## Acyl-CoA dehydrogenase family member 10 (Acad10), Mesocricetus auratus

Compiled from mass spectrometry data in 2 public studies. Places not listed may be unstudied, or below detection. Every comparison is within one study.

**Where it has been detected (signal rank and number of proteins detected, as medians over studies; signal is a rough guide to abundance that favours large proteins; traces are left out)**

inferior colliculus [rank 2300 of 5000 (1 study)]
BHK-21 cells [rank 3000 of 7000 (1 study)]

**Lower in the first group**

hamster BHK-21 fibroblast cells; 4 °C cold exposure vs 37 °C: 1.6× (n=4)